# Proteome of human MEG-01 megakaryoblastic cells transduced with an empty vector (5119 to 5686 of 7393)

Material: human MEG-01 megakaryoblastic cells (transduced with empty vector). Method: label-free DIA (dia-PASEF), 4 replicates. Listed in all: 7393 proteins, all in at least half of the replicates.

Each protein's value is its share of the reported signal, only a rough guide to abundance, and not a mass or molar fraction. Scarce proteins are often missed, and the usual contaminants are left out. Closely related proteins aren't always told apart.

KDR [P35968]: 15 ppm; CCNH [P51946]: 15 ppm; CLCN7 [P51798]: 15 ppm; SIRT3 [Q9NTG7]: 15 ppm; ILRUN [Q9H6K1]: 15 ppm; DDX59 [Q5T1V6]: 15 ppm; MADD [Q8WXG6]: 15 ppm; DGAT1 [O75907]: 15 ppm; TFR2 [Q9UP52]: 15 ppm; ZC3H7A [Q8IWR0]: 15 ppm; UBE2J2 [Q8N2K1]: 15 ppm; SMG5 [Q9UPR3]: 15 ppm; HDAC6 [Q9UBN7]: 15 ppm; SCD [O00767]: 15 ppm; PXMP2 [Q9NR77]: 15 ppm; FHIP2A [Q5W0V3]: 15 ppm; HMGN4 [O00479]: 15 ppm; TIE1 [P35590]: 15 ppm; ST7 [Q9NRC1]: 15 ppm; AGPAT4 [Q9NRZ5]: 15 ppm; METTL26 [Q96S19]: 15 ppm; DHRS3 [O75911]: 15 ppm.
MTERF3 [Q96E29]: 15 ppm; PIP4P1 [Q86T03]: 15 ppm; CCDC174 [Q6PII3]: 15 ppm; FRMD8 [Q9BZ67]: 15 ppm; CASP9 [P55211]: 15 ppm; ORC1 [Q13415]: 15 ppm; CBL [P22681]: 15 ppm; NUDT9 [Q9BW91]: 15 ppm; OCRL [Q01968]: 15 ppm; MYL6B [P14649]: 15 ppm; NT5DC3 [Q86UY8]: 15 ppm; ZCRB1 [Q8TBF4]: 15 ppm; KCTD21 [Q4G0X4]: 15 ppm; GEMIN6 [Q8WXD5]: 15 ppm; ENDOD1 [O94919]: 15 ppm; GBP7/GBP4 [Q8N8V2]: 15 ppm; PHAF1 [Q9BSU1]: 15 ppm; CDC34 [P49427]: 15 ppm; DPY19L3 [Q6ZPD9]: 15 ppm; SLC44A2 [Q8IWA5]: 15 ppm; GRN [P28799]: 15 ppm; EP400 [Q96L91]: 15 ppm.
PTRH1 [Q86Y79]: 15 ppm; FKBPL [Q9UIM3]: 15 ppm; TUT1 [Q9H6E5]: 15 ppm; SDE2 [Q6IQ49]: 15 ppm; CAPN7 [Q9Y6W3]: 15 ppm; GPAT4 [Q86UL3]: 15 ppm; NAXD [Q8IW45]: 15 ppm; TMEM38B [Q9NVV0]: 15 ppm; POMK [Q9H5K3]: 15 ppm; POLE4 [Q9NR33]: 15 ppm; FAM234A [Q9H0X4]: 15 ppm; PEX19 [P40855]: 15 ppm; ARK2N [Q96B23]: 15 ppm; RFX2/RFX3 [P48378]: 15 ppm; RNF169 [Q8NCN4]: 15 ppm; GOLIM4 [O00461]: 15 ppm; PKP4 [Q99569]: 15 ppm; FIZ1 [Q96SL8]: 15 ppm; CD46 [P15529]: 15 ppm; TNFAIP3 [P21580]: 15 ppm; HDDC3 [Q8N4P3]: 15 ppm; CST3 [P01034]: 15 ppm.
CAPN15 [O75808]: 15 ppm; BLOC1S3 [Q6QNY0]: 15 ppm; GSKIP [Q9P0R6]: 15 ppm; DYNLL2 [Q96FJ2]: 15 ppm; LEMD2 [Q8NC56]: 15 ppm; TMBIM6 [P55061]: 15 ppm; ABCB1 [P08183]: 15 ppm; MYEF2 [Q9P2K5]: 15 ppm; UFSP2 [Q9NUQ7]: 15 ppm; RCCD1 [A6NED2]: 15 ppm; TPST2 [O60704]: 15 ppm; SLC19A1 [P41440]: 15 ppm; GPSM1 [Q86YR5]: 15 ppm; NRGN [Q92686]: 15 ppm; ZNF444 [Q8N0Y2]: 15 ppm; ATP11B [Q9Y2G3]: 15 ppm; TOR2A [Q5JU69]: 15 ppm; GGA2 [Q9UJY4]: 15 ppm; FTH1 [P02794]: 15 ppm; LRCH4 [O75427]: 15 ppm; BAD [Q92934]: 15 ppm; RNF213 [Q63HN8]: 15 ppm.
NAA80 [Q93015]: 15 ppm; KRIT1 [O00522]: 15 ppm; SGPP1 [Q9BX95]: 15 ppm; PBX2 [P40425]: 15 ppm; ETNK1 [Q9HBU6]: 15 ppm; TRIM22 [Q8IYM9]: 15 ppm; TARS3 [A2RTX5]: 15 ppm; SIRT1 [Q96EB6]: 15 ppm; MTFR2 [Q6P444]: 15 ppm; SUV39H2 [Q9H5I1]: 15 ppm; TASOR2 [Q5VWN6]: 15 ppm; HACD2 [Q6Y1H2]: 15 ppm; AHCYL2 [Q96HN2]: 15 ppm; FBXO3 [Q9UK99]: 15 ppm; ALS2 [Q96Q42]: 15 ppm; BECN1 [Q14457]: 15 ppm; MPIG6B [O95866]: 15 ppm; DHRS1 [Q96LJ7]: 15 ppm; ARHGAP27 [Q6ZUM4]: 14 ppm; TRAFD1 [O14545]: 14 ppm; HDC [P19113]: 14 ppm; DGUOK [Q16854]: 14 ppm.
NIPSNAP3B [Q9BS92]: 14 ppm; RMI2 [Q96E14]: 14 ppm; BUB1B [O60566]: 14 ppm; NCKAP5L [Q9HCH0]: 14 ppm; DHRSX [Q8N5I4]: 14 ppm; TCF20 [Q9UGU0]: 14 ppm; RAD51C [O43502]: 14 ppm; MOSPD2 [Q8NHP6]: 14 ppm; ITGAV [P06756]: 14 ppm; ITPR2 [Q14571]: 14 ppm; RAB29 [O14966]: 14 ppm; MPHOSPH8 [Q99549]: 14 ppm; TXNRD2 [Q9NNW7]: 14 ppm; LPCAT4 [Q643R3]: 14 ppm; CLEC2B [Q92478]: 14 ppm; SIRT6 [Q8N6T7]: 14 ppm; PATZ1 [Q9HBE1]: 14 ppm; DLGAP4 [Q9Y2H0]: 14 ppm; OSBPL2 [Q9H1P3]: 14 ppm; C17orf75 [Q9HAS0]: 14 ppm; FADD [Q13158]: 14 ppm; ARHGEF18 [Q6ZSZ5]: 14 ppm.
AP4M1 [O00189]: 14 ppm; TDRKH [Q9Y2W6]: 14 ppm; DGCR8 [Q8WYQ5]: 14 ppm; Mgu [P10746]: 14 ppm; SLC39A10 [Q9ULF5]: 14 ppm; CAMLG [P49069]: 14 ppm; ARB2A [Q8WUF8]: 14 ppm; EHBP1 [Q8NDI1]: 14 ppm; PTPN18 [Q99952]: 14 ppm; CHML [P26374]: 14 ppm; FMNL2 [Q96PY5]: 14 ppm; ATF1 [P18846]: 14 ppm; CREBBP [Q92793]: 14 ppm; NABP1 [Q96AH0]: 14 ppm; PRPF18 [Q99633]: 14 ppm; DDA1 [Q9BW61]: 14 ppm; ZNF143 [P52747]: 14 ppm; MOCS3 [O95396]: 14 ppm; ARAP3 [Q8WWN8]: 14 ppm; PSD4 [Q8NDX1]: 14 ppm; MTIF3 [Q9H2K0]: 14 ppm; SDCCAG8 [Q86SQ7]: 14 ppm.
AIRIM [Q9NX04]: 14 ppm; LIPE [Q05469]: 14 ppm; HOMER1 [Q86YM7]: 14 ppm; FHIT [P49789]: 14 ppm; NR2F6 [P10588]: 14 ppm; MEF2D [Q14814]: 14 ppm; PITX1 [P78337]: 14 ppm; CASZ1 [Q86V15]: 14 ppm; B3GALT6 [Q96L58]: 14 ppm; GTDC1 [Q4AE62]: 14 ppm; APTX [Q7Z2E3]: 14 ppm; TADA1 [Q96BN2]: 14 ppm; NEDD1 [Q8NHV4]: 14 ppm; NRBF2 [Q96F24]: 14 ppm; TMEM237 [Q96Q45]: 14 ppm; STK39 [Q9UEW8]: 14 ppm; COPS7A [Q9UBW8]: 14 ppm; SRXN1 [Q9BYN0]: 14 ppm; MYO1F [O00160]: 14 ppm; HJURP [Q8NCD3]: 14 ppm; TAF7 [Q15545]: 14 ppm; MALSU1 [Q96EH3]: 14 ppm.
ITGB1BP1 [O14713]: 14 ppm; EDEM1 [Q92611]: 14 ppm; OTUD5 [Q96G74]: 14 ppm; ZNF724 [A8MTY0]: 14 ppm; DXO [O77932]: 14 ppm; KYAT1 [Q16773]: 14 ppm; VPS13A [Q96RL7]: 14 ppm; TAF12 [Q16514]: 14 ppm; PDCD7 [Q8N8D1]: 14 ppm; AP4E1 [Q9UPM8]: 14 ppm; HPSE [Q9Y251]: 14 ppm; NAF1 [Q96HR8]: 14 ppm; EEF1AKMT1 [Q8WVE0]: 14 ppm; NCK2 [O43639]: 14 ppm; RAP1GAP2 [Q684P5]: 14 ppm; HINT3 [Q9NQE9]: 14 ppm; TIMP3 [P35625]: 14 ppm; LEF1 [Q9UJU2]: 14 ppm; YIPF6 [Q96EC8]: 14 ppm; WDTC1 [Q8N5D0]: 14 ppm; HSBP1 [O75506]: 14 ppm; PIBF1 [Q8WXW3]: 14 ppm.
BBX [Q8WY36]: 14 ppm; MOCS2 [O96007]: 14 ppm; ARL5A [Q9Y689]: 14 ppm; NPRL3 [Q12980]: 14 ppm; TOR3A [Q9H497]: 14 ppm; MTG2 [Q9H4K7]: 14 ppm; SDSL [Q96GA7]: 14 ppm; ZRSR2 [Q15696]: 14 ppm; HLA-C [P10321]: 14 ppm; NCBP2AS2 [Q69YL0]: 14 ppm; STRADA [Q7RTN6]: 14 ppm; RBCK1 [Q9BYM8]: 14 ppm; DYNLT3 [P51808]: 14 ppm; TCEAL1 [Q15170]: 14 ppm; POLE2 [P56282]: 14 ppm; CWF19L2 [Q2TBE0]: 14 ppm; UQCC4 [Q4G0I0]: 14 ppm; MARK3 [P27448]: 14 ppm; PIK3R2 [O00459]: 14 ppm; NQO1 [P15559]: 14 ppm; KCTD15 [Q96SI1]: 14 ppm; VPS39 [Q96JC1]: 14 ppm.
WDCP [Q9H6R7]: 14 ppm; TAF5 [Q15542]: 14 ppm; SELENOS [Q9BQE4]: 14 ppm; EPHX1 [P07099]: 14 ppm; CRTC3 [Q6UUV7]: 14 ppm; CALCOCO1 [Q9P1Z2]: 14 ppm; PHRF1 [Q9P1Y6]: 14 ppm; TUT7 [Q5VYS8]: 14 ppm; CSNK1G3 [Q9Y6M4]: 14 ppm; ANAPC10 [Q9UM13]: 13 ppm; XPC [Q01831]: 13 ppm; TBC1D10A [Q9BXI6]: 13 ppm; POU2F1 [P14859]: 13 ppm; DAPK1 [P53355]: 13 ppm; ZNF451 [Q9Y4E5]: 13 ppm; PRAME [P78395]: 13 ppm; ERCC5 [P28715]: 13 ppm; MATK [P42679]: 13 ppm; TSEN2 [Q8NCE0]: 13 ppm; MGAT4B [Q9UQ53]: 13 ppm; STK25 [O00506]: 13 ppm; RASA2 [Q15283]: 13 ppm.
SCOC [Q9UIL1]: 13 ppm; FAM177A1 [Q8N128]: 13 ppm; WDR45 [Q9Y484]: 13 ppm; TNFAIP8 [O95379]: 13 ppm; FAM169A [Q9Y6X4]: 13 ppm; CCNC [P24863]: 13 ppm; ZBTB11 [O95625]: 13 ppm; WDR83 [Q9BRX9]: 13 ppm; FYN [P06241]: 13 ppm; MEX3B [Q6ZN04]: 13 ppm; LRRC8A [Q8IWT6]: 13 ppm; CIR1 [Q86X95]: 13 ppm; DAGLB [Q8NCG7]: 13 ppm; PICK1 [Q9NRD5]: 13 ppm; FKBP9 [O95302]: 13 ppm; NTHL1 [P78549]: 13 ppm; ITSN1 [Q15811]: 13 ppm; GOLGA8O/GOLGA8N [A6NCC3]: 13 ppm; NMRAL1 [Q9HBL8]: 13 ppm; PANK3 [Q9H999]: 13 ppm; PCIF1 [Q9H4Z3]: 13 ppm; CYP1B1 [Q16678]: 13 ppm.
DNMT3B [Q9UBC3]: 13 ppm; MUL1 [Q969V5]: 13 ppm; MTNAP1 [Q9BSJ5]: 13 ppm; PCNT [O95613]: 13 ppm; FBXL6 [Q8N531]: 13 ppm; ISG20 [Q96AZ6]: 13 ppm; CLGN [O14967]: 13 ppm; KAT5 [Q92993]: 13 ppm; METTL14 [Q9HCE5]: 13 ppm; HOXB4 [P17483]: 13 ppm; KHNYN [O15037]: 13 ppm; DENND4A [Q7Z401]: 13 ppm; RABAC1 [Q9UI14]: 13 ppm; NAA40 [Q86UY6]: 13 ppm; FRRS1 [Q6ZNA5]: 13 ppm; ELMO2 [Q96JJ3]: 13 ppm; RECQL4 [O94761]: 13 ppm; PPP2R5A [Q15172]: 13 ppm; MUS81 [Q96NY9]: 13 ppm; CDK13 [Q14004]: 13 ppm; CYLD [Q9NQC7]: 13 ppm; SLC35C1 [Q96A29]: 13 ppm.
SLC38A10 [Q9HBR0]: 13 ppm; PRMT7 [Q9NVM4]: 13 ppm; PDSS1 [Q5T2R2]: 13 ppm; TOP3B [O95985]: 13 ppm; KMT2A [Q03164]: 13 ppm; WDR81 [Q562E7]: 13 ppm; RAF1 [P04049]: 13 ppm; CEBPB [P17676]: 13 ppm; RAD54L [Q92698]: 13 ppm; TIMELESS [Q9UNS1]: 13 ppm; GGACT [Q9BVM4]: 13 ppm; MICAL3 [Q7RTP6]: 13 ppm; CABIN1 [Q9Y6J0]: 13 ppm; UNK [Q9C0B0]: 13 ppm; UBE2H [P62256]: 13 ppm; NEMP1 [O14524]: 13 ppm; RNF31 [Q96EP0]: 13 ppm; S100A16 [Q96FQ6]: 13 ppm; PHKA1 [P46020]: 13 ppm; ADGRE2 [Q9UHX3]: 13 ppm; BOLA3 [Q53S33]: 13 ppm; TNRC6B [Q9UPQ9]: 13 ppm.
MPRIP [Q6WCQ1]: 13 ppm; TM9SF1 [O15321]: 13 ppm; RNF149 [Q8NC42]: 13 ppm; CEP152 [O94986]: 13 ppm; FKBP14 [Q9NWM8]: 13 ppm; TRMT2B [Q96GJ1]: 13 ppm; B3GNT2 [Q9NY97]: 13 ppm; ANKLE2 [Q86XL3]: 13 ppm; NMI [Q13287]: 13 ppm; POGLUT2 [Q6UW63]: 13 ppm; CDCA2 [Q69YH5]: 13 ppm; HBQ1 [P09105]: 13 ppm; SP3 [Q02447]: 13 ppm; NHERF2 [Q15599]: 13 ppm; HAUS2 [Q9NVX0]: 13 ppm; ABCB8 [Q9NUT2]: 13 ppm; EMSY [Q7Z589]: 13 ppm; TRIM11 [Q96F44]: 13 ppm; SPINDOC [Q9BUA3]: 13 ppm; MAPK8 [P45983]: 13 ppm; NUS1 [Q96E22]: 13 ppm; MTX3 [Q5HYI7]: 13 ppm.
MPZL1 [O95297]: 13 ppm; BBC3 [Q9BXH1]: 13 ppm; CTTNBP2NL [Q9P2B4]: 13 ppm; TMEM104 [Q8NE00]: 13 ppm; SUN1 [O94901]: 13 ppm; IGFBP4 [P22692]: 13 ppm; CLEC11A [Q9Y240]: 13 ppm; RAB11FIP5 [Q9BXF6]: 13 ppm; JMY [Q8N9B5]: 13 ppm; MYSM1 [Q5VVJ2]: 13 ppm; PTK2B [Q14289]: 13 ppm; PNPLA8 [Q9NP80]: 13 ppm; DCP2 [Q8IU60]: 13 ppm; MARF1 [Q9Y4F3]: 13 ppm; NUDT15 [Q9NV35]: 13 ppm; HOMER2 [Q9NSB8]: 13 ppm; FAM221A [A4D161]: 13 ppm; TAX1BP3 [O14907]: 13 ppm; YIF1A [O95070]: 13 ppm; HSCB [Q8IWL3]: 13 ppm; AP4B1 [Q9Y6B7]: 13 ppm; ZFY [P08048]: 13 ppm.
ABHD11 [Q8NFV4]: 13 ppm; PIGN [O95427]: 13 ppm; ATE1 [O95260]: 13 ppm; PIM1 [P11309]: 13 ppm; MSANTD4 [Q8NCY6]: 13 ppm; GPS2 [Q13227]: 13 ppm; HDAC4 [P56524]: 13 ppm; POLB [P06746]: 13 ppm; BRD9 [Q9H8M2]: 13 ppm; HOXB9 [P17482]: 13 ppm; TSR2 [Q969E8]: 13 ppm; INO80 [Q9ULG1]: 13 ppm; GPN2 [Q9H9Y4]: 13 ppm; RNASEH1 [O60930]: 13 ppm; RNF130 [Q86XS8]: 13 ppm; GMEB2 [Q9UKD1]: 13 ppm; PKN2 [Q16513]: 13 ppm; NUDT14 [O95848]: 13 ppm; SUPT7L [O94864]: 13 ppm; NTAN1 [Q96AB6]: 13 ppm; ATF7 [P17544]: 13 ppm; SNX14 [Q9Y5W7]: 13 ppm.
AP4S1 [Q9Y587]: 13 ppm; WDR91 [A4D1P6]: 13 ppm; NEPRO [Q6NW34]: 13 ppm; KDM5D [Q9BY66]: 13 ppm; CAMKMT [Q7Z624]: 13 ppm; CTDNEP1 [O95476]: 13 ppm; TEFM [Q96QE5]: 13 ppm; UQCC3 [Q6UW78]: 13 ppm; SPATS2 [Q86XZ4]: 13 ppm; PCYT1B [Q9Y5K3]: 13 ppm; LLGL1 [Q15334]: 13 ppm; FBXO38 [Q6PIJ6]: 12 ppm; MICU2 [Q8IYU8]: 12 ppm; SEC14L1 [Q92503]: 12 ppm; GCC1 [Q96CN9]: 12 ppm; PRKRIP1 [Q9H875]: 12 ppm; CISD3 [P0C7P0]: 12 ppm; PREPL [Q4J6C6]: 12 ppm; KIF16B [Q96L93]: 12 ppm; E2F3 [O00716]: 12 ppm; PFKFB4 [Q16877]: 12 ppm; FCHO2 [Q0JRZ9]: 12 ppm.
METTL21A [Q8WXB1]: 12 ppm; LRRC14 [Q15048]: 12 ppm; PANK2 [Q9BZ23]: 12 ppm; MTRF1L [Q9UGC7]: 12 ppm; GFER [P55789]: 12 ppm; CYBRD1 [Q53TN4]: 12 ppm; GET1 [O00258]: 12 ppm; MT-CO3 [P00414]: 12 ppm; WDR59 [Q6PJI9]: 12 ppm; GAL [P22466]: 12 ppm; KLHDC8B [Q8IXV7]: 12 ppm; AIF1 [P55008]: 12 ppm; WDR62 [O43379]: 12 ppm; RIOK3 [O14730]: 12 ppm; CDC45 [O75419]: 12 ppm; PUS7L [Q9H0K6]: 12 ppm; YEATS2 [Q9ULM3]: 12 ppm; CDC37L1 [Q7L3B6]: 12 ppm; BTBD1 [Q9H0C5]: 12 ppm; CCDC127 [Q96BQ5]: 12 ppm; SRR [Q9GZT4]: 12 ppm; PARP12 [Q9H0J9]: 12 ppm.
LETMD1 [Q6P1Q0]: 12 ppm; DENND4C [Q5VZ89]: 12 ppm; NRDE2 [Q9H7Z3]: 12 ppm; STXBP1 [P61764]: 12 ppm; ALG6 [Q9Y672]: 12 ppm; ECHDC3 [Q96DC8]: 12 ppm; SP110 [Q9HB58]: 12 ppm; FAM20B [O75063]: 12 ppm; NFXL1 [Q6ZNB6]: 12 ppm; INTS15 [Q96N11]: 12 ppm; PPP6R2 [O75170]: 12 ppm; LPGAT1 [Q92604]: 12 ppm; MLC1 [Q15049]: 12 ppm; RPUSD3 [Q6P087]: 12 ppm; LMF2 [Q9BU23]: 12 ppm; BORCS7 [Q96B45]: 12 ppm; TAF6 [P49848]: 12 ppm; PTGER3 [P43115]: 12 ppm; CEP44 [Q9C0F1]: 12 ppm; CXXC1 [Q9P0U4]: 12 ppm; EMC9 [Q9Y3B6]: 12 ppm; B3GNTL1 [Q67FW5]: 12 ppm.
COX14 [Q96I36]: 12 ppm; CEP290 [O15078]: 12 ppm; CUL7/CUL9 [Q14999]: 12 ppm; MFGE8 [Q08431]: 12 ppm; LYZ [P61626]: 12 ppm; TANC2 [Q9HCD6]: 12 ppm; DHRS4 [Q9BTZ2]: 12 ppm; FNBP1 [Q96RU3]: 12 ppm; ZMYND11 [Q15326]: 12 ppm; ORMDL1 [Q9P0S3]: 12 ppm; STK17B [O94768]: 12 ppm; POLR1H [Q9P1U0]: 12 ppm; R3HDM4 [Q96D70]: 12 ppm; GAN [Q9H2C0]: 12 ppm; PHF20L1 [A8MW92]: 12 ppm; DROSHA [Q9NRR4]: 12 ppm; CIB1 [Q99828]: 12 ppm; HELLS [Q9NRZ9]: 12 ppm; MAF1 [Q9H063]: 12 ppm; MCM10 [Q7L590]: 12 ppm; DCAF1 [Q9Y4B6]: 12 ppm; SFT2D2 [O95562]: 12 ppm.
FAM8A1 [Q9UBU6]: 12 ppm; PTPN13 [Q12923]: 12 ppm; TOPBP1 [Q92547]: 12 ppm; CANT1 [Q8WVQ1]: 12 ppm; DNM1 [Q05193]: 12 ppm; CALCRL [Q16602]: 12 ppm; ANKLE1 [Q8NAG6]: 12 ppm; MEX3C/MEX3B [Q5U5Q3]: 12 ppm; ISCA2 [Q86U28]: 12 ppm; F8A1 [P23610]: 12 ppm; MYO5A [Q9Y4I1]: 12 ppm; TRIM41 [Q8WV44]: 12 ppm; CRTC2 [Q53ET0]: 12 ppm; RETSAT [Q6NUM9]: 12 ppm; ZHX1 [Q9UKY1]: 12 ppm; ACD [Q96AP0]: 12 ppm; TAP1 [Q03518]: 12 ppm; MED26 [O95402]: 12 ppm; ACP2 [P11117]: 12 ppm; GDPD1 [Q8N9F7]: 12 ppm; CLSPN [Q9HAW4]: 12 ppm; MEAK7 [Q6P9B6]: 12 ppm.
PROSER2 [Q86WR7]: 12 ppm; SLC30A1 [Q9Y6M5]: 12 ppm; ZSCAN26 [Q16670]: 12 ppm; CERS5 [Q8N5B7]: 12 ppm; RAD51AP1 [Q96B01]: 12 ppm; IRAK4 [Q9NWZ3]: 12 ppm; UXS1 [Q8NBZ7]: 12 ppm; FUT8 [Q9BYC5]: 12 ppm; JUNB [P17275]: 12 ppm; MCEE [Q96PE7]: 12 ppm; DERL2 [Q9GZP9]: 12 ppm; ACTR6 [Q9GZN1]: 12 ppm; TMEM245 [Q9H330]: 12 ppm; NDUFAF6 [Q330K2]: 12 ppm; CACUL1 [Q86Y37]: 12 ppm; RBL1 [P28749]: 12 ppm; TICRR [Q7Z2Z1]: 12 ppm; ATP7B [P35670]: 12 ppm; TMEM186 [Q96B77]: 12 ppm; PLEKHG3 [A1L390]: 12 ppm; DEPDC1 [Q5TB30]: 12 ppm; CREG1 [O75629]: 12 ppm.
DCUN1D3 [Q8IWE4]: 12 ppm; ZSWIM8 [A7E2V4]: 12 ppm; ZNF689 [Q96CS4]: 12 ppm; ADGRE5 [P48960]: 12 ppm; PTCD2 [Q8WV60]: 12 ppm; AMBRA1 [Q9C0C7]: 12 ppm; ZNF24 [P17028]: 12 ppm; AP1S3 [Q96PC3]: 12 ppm; CLASRP [Q8N2M8]: 12 ppm; VHL [P40337]: 12 ppm; RC3H1 [Q5TC82]: 12 ppm; NFKBIE [O00221]: 12 ppm; SPG11 [Q96JI7]: 12 ppm; CD36 [P16671]: 12 ppm; WRAP53 [Q9BUR4]: 12 ppm; STAT2 [P52630]: 12 ppm; MRC2 [Q9UBG0]: 12 ppm; FER [P16591]: 12 ppm; ACTR8 [Q9H981]: 12 ppm; UCK1 [Q9HA47]: 12 ppm; SPECC1L [Q69YQ0]: 12 ppm; GNPTG [Q9UJJ9]: 12 ppm.
HECA [Q9UBI9]: 12 ppm; RAD51D [O75771]: 12 ppm; NCOA3 [Q9Y6Q9]: 12 ppm; MED6 [O75586]: 12 ppm; HERC2P3 [Q9BVR0]: 12 ppm; UBE2J1 [Q9Y385]: 12 ppm; TRIM5 [Q9C035]: 12 ppm; TIMM17B [O60830]: 12 ppm; CIZ1 [Q9ULV3]: 12 ppm; ZWILCH [Q9H900]: 12 ppm; CIAO3 [Q9H6Q4]: 11 ppm; CD276 [Q5ZPR3]: 11 ppm; SPIN4 [Q56A73]: 11 ppm; CDK6 [Q00534]: 11 ppm; ALG13 [Q9NP73]: 11 ppm; ARHGAP23 [Q9P227]: 11 ppm; C2orf88 [Q9BSF0]: 11 ppm; KIFAP3 [Q92845]: 11 ppm; ALKBH3 [Q96Q83]: 11 ppm; FUT11 [Q495W5]: 11 ppm; VPS72 [Q15906]: 11 ppm; CHSY1 [Q86X52]: 11 ppm.
RBM15B [Q8NDT2]: 11 ppm; ATG101 [Q9BSB4]: 11 ppm; HAUS1 [Q96CS2]: 11 ppm; BPHL [Q86WA6]: 11 ppm; CENPQ [Q7L2Z9]: 11 ppm; TXNL4B [Q9NX01]: 11 ppm; TFPT [P0C1Z6]: 11 ppm; ZNF687 [Q8N1G0]: 11 ppm; DGKH [Q86XP1]: 11 ppm; FBXO11 [Q86XK2]: 11 ppm; CEP20 [Q96NB1]: 11 ppm; CCNT2 [O60583]: 11 ppm; RGS18 [Q9NS28]: 11 ppm; USP1 [O94782]: 11 ppm; SS18L2 [Q9UHA2]: 11 ppm; TPRG1L [Q5T0D9]: 11 ppm; LACTB [P83111]: 11 ppm; HPS1 [Q92902]: 11 ppm.